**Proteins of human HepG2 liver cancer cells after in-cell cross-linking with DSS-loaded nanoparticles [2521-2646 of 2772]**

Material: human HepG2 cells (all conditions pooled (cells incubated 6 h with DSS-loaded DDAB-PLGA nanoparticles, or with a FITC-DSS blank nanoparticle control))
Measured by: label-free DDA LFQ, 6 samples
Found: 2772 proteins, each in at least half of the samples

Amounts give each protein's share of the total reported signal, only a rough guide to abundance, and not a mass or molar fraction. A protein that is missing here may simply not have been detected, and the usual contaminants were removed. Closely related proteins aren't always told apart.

{"rank": 2521, "symbol": "NECAP2", "protein name": "Adaptin ear-binding coat-associated protein 2", "abundance (ppm)": 8.3}
{"rank": 2522, "symbol": "LANCL2", "protein name": "LanC-like protein 2", "abundance (ppm)": 8.2}
{"rank": 2523, "symbol": "SSU72", "protein name": "RNA polymerase II subunit A C-terminal domain phosphatase SSU72", "abundance (ppm)": 8.2}
{"rank": 2524, "symbol": "PIGK", "protein name": "GPI-anchor transamidase", "abundance (ppm)": 8.2}
{"rank": 2525, "symbol": "ETFDH", "protein name": "Electron transfer flavoprotein-ubiquinone oxidoreductase, mitochondrial", "abundance (ppm)": 8.2}
{"rank": 2526, "symbol": "C8orf33", "protein name": "UPF0488 protein C8orf33", "abundance (ppm)": 8.2}
{"rank": 2527, "symbol": "PLCD3", "protein name": "1-phosphatidylinositol 4,5-bisphosphate phosphodiesterase delta-3", "abundance (ppm)": 8.2}
{"rank": 2528, "symbol": "VMA21", "protein name": "Vacuolar ATPase assembly integral membrane protein VMA21", "abundance (ppm)": 8.2}
{"rank": 2529, "symbol": "SEC24A", "protein name": "Protein transport protein Sec24A", "abundance (ppm)": 8.1}
{"rank": 2530, "symbol": "ADSS2", "protein name": "Adenylosuccinate synthetase isozyme 2", "abundance (ppm)": 8.1}
{"rank": 2531, "symbol": "CDH2", "protein name": "Cadherin-2", "abundance (ppm)": 8.1}
{"rank": 2532, "symbol": "PYM1", "protein name": "Partner of Y14 and mago", "abundance (ppm)": 8.1}
{"rank": 2533, "symbol": "AKAP8", "protein name": "A-kinase anchor protein 8", "abundance (ppm)": 8}
{"rank": 2534, "symbol": "ARHGAP17", "protein name": "Rho GTPase-activating protein 17", "abundance (ppm)": 8}
{"rank": 2535, "symbol": "MTA1", "protein name": "Metastasis-associated protein MTA1", "abundance (ppm)": 8}
{"rank": 2536, "symbol": "NDUFA11", "protein name": "NADH dehydrogenase [ubiquinone] 1 alpha subcomplex subunit 11", "abundance (ppm)": 8}
{"rank": 2537, "symbol": "WASHC2A/WASHC2C", "protein name": "WASH complex subunit 2A", "abundance (ppm)": 7.9}
{"rank": 2538, "symbol": "GADD45GIP1", "protein name": "Large ribosomal subunit protein mL64", "abundance (ppm)": 7.9}
{"rank": 2539, "symbol": "CDYL", "protein name": "Chromodomain Y-like protein", "abundance (ppm)": 7.9}
{"rank": 2540, "symbol": "FMOD", "protein name": "Fibromodulin", "abundance (ppm)": 7.8}
{"rank": 2541, "symbol": "SRP19", "protein name": "Signal recognition particle 19 kDa protein", "abundance (ppm)": 7.8}
{"rank": 2542, "symbol": "PCYT1A/PCYT1B", "protein name": "Choline-phosphate cytidylyltransferase A", "abundance (ppm)": 7.8}
{"rank": 2543, "symbol": "COQ9", "protein name": "Ubiquinone biosynthesis protein COQ9, mitochondrial", "abundance (ppm)": 7.7}
{"rank": 2544, "symbol": "EIF2D", "protein name": "Eukaryotic translation initiation factor 2D", "abundance (ppm)": 7.7}
{"rank": 2545, "symbol": "TRIM24", "protein name": "Transcription intermediary factor 1-alpha", "abundance (ppm)": 7.7}
{"rank": 2546, "symbol": "LAMTOR2", "protein name": "Ragulator complex protein LAMTOR2", "abundance (ppm)": 7.6}
{"rank": 2547, "symbol": "EMC4", "protein name": "ER membrane protein complex subunit 4", "abundance (ppm)": 7.6}
{"rank": 2548, "symbol": "TACO1", "protein name": "Translational activator of cytochrome c oxidase 1", "abundance (ppm)": 7.6}
{"rank": 2549, "symbol": "SLC25A15", "protein name": "Mitochondrial ornithine transporter 1", "abundance (ppm)": 7.6}
{"rank": 2550, "symbol": "MCCC1", "protein name": "Methylcrotonoyl-CoA carboxylase subunit alpha, mitochondrial", "abundance (ppm)": 7.6}
{"rank": 2551, "symbol": "CD320", "protein name": "CD320 antigen", "abundance (ppm)": 7.5}
{"rank": 2552, "symbol": "ZNF384", "protein name": "Zinc finger protein 384", "abundance (ppm)": 7.5}
{"rank": 2553, "symbol": "HELLS", "protein name": "Lymphoid-specific helicase", "abundance (ppm)": 7.5}
{"rank": 2554, "symbol": "CD2BP2", "protein name": "CD2 antigen cytoplasmic tail-binding protein 2", "abundance (ppm)": 7.5}
{"rank": 2555, "symbol": "PPP2R5C", "protein name": "Serine/threonine-protein phosphatase 2A 56 kDa regulatory subunit gamma isoform", "abundance (ppm)": 7.5}
{"rank": 2556, "symbol": "ELMO2", "protein name": "Engulfment and cell motility protein 2", "abundance (ppm)": 7.4}
{"rank": 2557, "symbol": "TGOLN2", "protein name": "Trans-Golgi network integral membrane protein 2", "abundance (ppm)": 7.4}
{"rank": 2558, "symbol": "MAP1LC3B/MAP1LC3B2/MAP1LC3A", "protein name": "Microtubule-associated protein 1 light chain 3 beta", "abundance (ppm)": 7.4}
{"rank": 2559, "symbol": "C19orf53", "protein name": "Leydig cell tumor 10 kDa protein homolog", "abundance (ppm)": 7.4}
{"rank": 2560, "symbol": "AGFG1", "protein name": "Arf-GAP domain and FG repeat-containing protein 1", "abundance (ppm)": 7.4}
{"rank": 2561, "symbol": "ALG3", "protein name": "Dol-P-Man:Man(5)GlcNAc(2)-PP-Dol alpha-1,3-mannosyltransferase", "abundance (ppm)": 7.3}
{"rank": 2562, "symbol": "EXOC8", "protein name": "Exocyst complex component 8", "abundance (ppm)": 7.3}
{"rank": 2563, "symbol": "ACY1", "protein name": "Aminoacylase-1", "abundance (ppm)": 7.3}
{"rank": 2564, "symbol": "TBCB", "protein name": "Tubulin-folding cofactor B", "abundance (ppm)": 7.2}
{"rank": 2565, "symbol": "ARID2", "protein name": "AT-rich interactive domain-containing protein 2", "abundance (ppm)": 7.2}
{"rank": 2566, "symbol": "FOXRED1", "protein name": "FAD-dependent oxidoreductase domain-containing protein 1", "abundance (ppm)": 7.2}
{"rank": 2567, "symbol": "ERLEC1", "protein name": "Endoplasmic reticulum lectin 1", "abundance (ppm)": 7.2}
{"rank": 2568, "symbol": "APOOL", "protein name": "MICOS complex subunit MIC27", "abundance (ppm)": 7.2}
{"rank": 2569, "symbol": "SMC6", "protein name": "Structural maintenance of chromosomes protein 6", "abundance (ppm)": 7.1}
{"rank": 2570, "symbol": "CLU", "protein name": "Clusterin", "abundance (ppm)": 7.1}
{"rank": 2571, "symbol": "SCAF1", "protein name": "Splicing factor, arginine/serine-rich 19", "abundance (ppm)": 7.1}
{"rank": 2572, "symbol": "UBE4A", "protein name": "Ubiquitin conjugation factor E4 A", "abundance (ppm)": 7.1}
{"rank": 2573, "symbol": "DUSP23", "protein name": "Dual specificity protein phosphatase 23", "abundance (ppm)": 7}
{"rank": 2574, "symbol": "TMT1A", "protein name": "Thiol S-methyltransferase TMT1A", "abundance (ppm)": 7}
{"rank": 2575, "symbol": "MTOR", "protein name": "Serine/threonine-protein kinase mTOR", "abundance (ppm)": 7}
{"rank": 2576, "symbol": "SAP30BP", "protein name": "SAP30-binding protein", "abundance (ppm)": 7}
{"rank": 2577, "symbol": "SEPHS1", "protein name": "Selenide, water dikinase 1", "abundance (ppm)": 6.9}
{"rank": 2578, "symbol": "ESD", "protein name": "S-formylglutathione hydrolase", "abundance (ppm)": 6.9}
{"rank": 2579, "symbol": "NT5C3A", "protein name": "Cytosolic 5'-nucleotidase 3A", "abundance (ppm)": 6.8}
{"rank": 2580, "symbol": "PRIM1", "protein name": "DNA primase small subunit", "abundance (ppm)": 6.8}
{"rank": 2581, "symbol": "MRPS31", "protein name": "Small ribosomal subunit protein mS31", "abundance (ppm)": 6.8}
{"rank": 2582, "symbol": "SLC33A1", "protein name": "Acetyl-coenzyme A transporter 1", "abundance (ppm)": 6.8}
{"rank": 2583, "symbol": "UCK2", "protein name": "Uridine-cytidine kinase 2", "abundance (ppm)": 6.8}
{"rank": 2584, "symbol": "SGTA", "protein name": "Small glutamine-rich tetratricopeptide repeat-containing protein alpha", "abundance (ppm)": 6.7}
{"rank": 2585, "symbol": "RUFY1", "protein name": "RUN and FYVE domain-containing protein 1", "abundance (ppm)": 6.7}
{"rank": 2586, "symbol": "SPART", "protein name": "Spartin", "abundance (ppm)": 6.7}
{"rank": 2587, "symbol": "UFM1", "protein name": "Ubiquitin-fold modifier 1", "abundance (ppm)": 6.6}
{"rank": 2588, "symbol": "UBFD1", "protein name": "Ubiquitin domain-containing protein UBFD1", "abundance (ppm)": 6.6}
{"rank": 2589, "symbol": "BAIAP2", "protein name": "BAR/IMD domain-containing adapter protein 2", "abundance (ppm)": 6.6}
{"rank": 2590, "symbol": "BIN1", "protein name": "Myc box-dependent-interacting protein 1", "abundance (ppm)": 6.5}
{"rank": 2591, "symbol": "TMEM160", "protein name": "Transmembrane protein 160", "abundance (ppm)": 6.5}
{"rank": 2592, "symbol": "PTGS2/PTGS1", "protein name": "Prostaglandin G/H synthase 2", "abundance (ppm)": 6.5}
{"rank": 2593, "symbol": "MMUT", "protein name": "Methylmalonyl-CoA mutase, mitochondrial", "abundance (ppm)": 6.5}
{"rank": 2594, "symbol": "FAR1", "protein name": "Fatty acyl-CoA reductase 1", "abundance (ppm)": 6.5}
{"rank": 2595, "symbol": "GTPBP10", "protein name": "GTP-binding protein 10", "abundance (ppm)": 6.4}
{"rank": 2596, "symbol": "PURB", "protein name": "Transcriptional regulator protein Pur-beta", "abundance (ppm)": 6.4}
{"rank": 2597, "symbol": "SERPINI1", "protein name": "Neuroserpin", "abundance (ppm)": 6.4}
{"rank": 2598, "symbol": "CAMK2B/CAMK2G", "protein name": "Calcium/calmodulin-dependent protein kinase type II subunit beta", "abundance (ppm)": 6.4}
{"rank": 2599, "symbol": "CUL3", "protein name": "Cullin-3", "abundance (ppm)": 6.4}
{"rank": 2600, "symbol": "TMEM209", "protein name": "Transmembrane protein 209", "abundance (ppm)": 6.3}
{"rank": 2601, "symbol": "UCHL3", "protein name": "Ubiquitin carboxyl-terminal hydrolase isozyme L3", "abundance (ppm)": 6.3}
{"rank": 2602, "symbol": "HAX1", "protein name": "HCLS1-associated protein X-1", "abundance (ppm)": 6.3}
{"rank": 2603, "symbol": "NOP53", "protein name": "Ribosome biogenesis protein NOP53", "abundance (ppm)": 6.3}
{"rank": 2604, "symbol": "QRICH1", "protein name": "Transcriptional regulator QRICH1", "abundance (ppm)": 6.2}
{"rank": 2605, "symbol": "PIGR", "protein name": "Polymeric immunoglobulin receptor", "abundance (ppm)": 6.2}
{"rank": 2606, "symbol": "PDP1", "protein name": "[Pyruvate dehydrogenase [acetyl-transferring]]-phosphatase 1, mitochondrial", "abundance (ppm)": 6.1}
{"rank": 2607, "symbol": "SPTLC2", "protein name": "Serine palmitoyltransferase 2", "abundance (ppm)": 6.1}
{"rank": 2608, "symbol": "CASK", "protein name": "Peripheral plasma membrane protein CASK", "abundance (ppm)": 6.1}
{"rank": 2609, "symbol": "PRCP", "protein name": "Lysosomal Pro-X carboxypeptidase", "abundance (ppm)": 6.1}
{"rank": 2610, "symbol": "PROCR", "protein name": "Endothelial protein C receptor", "abundance (ppm)": 6.1}
{"rank": 2611, "symbol": "CNTNAP1", "protein name": "Contactin-associated protein 1", "abundance (ppm)": 6.1}
{"rank": 2612, "symbol": "CDKN2AIP", "protein name": "CDKN2A-interacting protein", "abundance (ppm)": 6}
{"rank": 2613, "symbol": "PTDSS2", "protein name": "Phosphatidylserine synthase 2", "abundance (ppm)": 6}
{"rank": 2614, "symbol": "BOD1L1", "protein name": "Biorientation of chromosomes in cell division protein 1-like 1", "abundance (ppm)": 6}
{"rank": 2615, "symbol": "RSL24D1", "protein name": "Probable ribosome biogenesis protein RLP24", "abundance (ppm)": 6}
{"rank": 2616, "symbol": "RPAP3", "protein name": "RNA polymerase II-associated protein 3", "abundance (ppm)": 6}
{"rank": 2617, "symbol": "FDFT1", "protein name": "Squalene synthase", "abundance (ppm)": 5.9}
{"rank": 2618, "symbol": "OSBPL8", "protein name": "Oxysterol-binding protein-related protein 8", "abundance (ppm)": 5.9}
{"rank": 2619, "symbol": "AATF", "protein name": "Protein AATF", "abundance (ppm)": 5.9}
{"rank": 2620, "symbol": "ACOX1", "protein name": "Peroxisomal acyl-coenzyme A oxidase 1", "abundance (ppm)": 5.8}
{"rank": 2621, "symbol": "AGFG2", "protein name": "Arf-GAP domain and FG repeat-containing protein 2", "abundance (ppm)": 5.8}
{"rank": 2622, "symbol": "LYRM7", "protein name": "Complex III assembly factor LYRM7", "abundance (ppm)": 5.8}
{"rank": 2623, "symbol": "YIF1A", "protein name": "Protein YIF1A", "abundance (ppm)": 5.8}
{"rank": 2624, "symbol": "TELO2", "protein name": "Telomere length regulation protein TEL2 homolog", "abundance (ppm)": 5.8}
{"rank": 2625, "symbol": "RTF1", "protein name": "RNA polymerase-associated protein RTF1 homolog", "abundance (ppm)": 5.8}
{"rank": 2626, "symbol": "COA4", "protein name": "Cytochrome c oxidase assembly factor 4 homolog, mitochondrial", "abundance (ppm)": 5.8}
{"rank": 2627, "symbol": "ABCC3", "protein name": "ATP-binding cassette sub-family C member 3", "abundance (ppm)": 5.7}
{"rank": 2628, "symbol": "CRELD2", "protein name": "Protein disulfide isomerase CRELD2", "abundance (ppm)": 5.7}
{"rank": 2629, "symbol": "MTARC2", "protein name": "Mitochondrial amidoxime reducing component 2", "abundance (ppm)": 5.7}
{"rank": 2630, "symbol": "SORBS3", "protein name": "Vinexin", "abundance (ppm)": 5.7}
{"rank": 2631, "symbol": "GSS", "protein name": "Glutathione synthetase", "abundance (ppm)": 5.7}
{"rank": 2632, "symbol": "COX15", "protein name": "Heme A synthase COX15", "abundance (ppm)": 5.7}
{"rank": 2633, "symbol": "EIF2B4", "protein name": "Translation initiation factor eIF2B subunit delta", "abundance (ppm)": 5.6}
{"rank": 2634, "symbol": "RSU1", "protein name": "Ras suppressor protein 1", "abundance (ppm)": 5.6}
{"rank": 2635, "symbol": "RNF114", "protein name": "E3 ubiquitin-protein ligase RNF114", "abundance (ppm)": 5.6}
{"rank": 2636, "symbol": "FECH", "protein name": "Ferrochelatase, mitochondrial", "abundance (ppm)": 5.6}
{"rank": 2637, "symbol": "NACC1", "protein name": "Nucleus accumbens-associated protein 1", "abundance (ppm)": 5.5}
{"rank": 2638, "symbol": "ITPRID2", "protein name": "Protein ITPRID2", "abundance (ppm)": 5.5}
{"rank": 2639, "symbol": "UBAC2", "protein name": "Ubiquitin-associated domain-containing protein 2", "abundance (ppm)": 5.5}
{"rank": 2640, "symbol": "BRI3BP", "protein name": "BRI3-binding protein", "abundance (ppm)": 5.5}
{"rank": 2641, "symbol": "WASHC4", "protein name": "WASH complex subunit 4", "abundance (ppm)": 5.5}
{"rank": 2642, "symbol": "FYTTD1", "protein name": "UAP56-interacting factor", "abundance (ppm)": 5.4}
{"rank": 2643, "symbol": "HPS6", "protein name": "BLOC-2 complex member HPS6", "abundance (ppm)": 5.4}
{"rank": 2644, "symbol": "RPIA", "protein name": "Ribose-5-phosphate isomerase", "abundance (ppm)": 5.4}
{"rank": 2645, "symbol": "ADAM15", "protein name": "Disintegrin and metalloproteinase domain-containing protein 15", "abundance (ppm)": 5.4}
{"rank": 2646, "symbol": "PCSK9", "protein name": "Proprotein convertase subtilisin/kexin type 9", "abundance (ppm)": 5.3}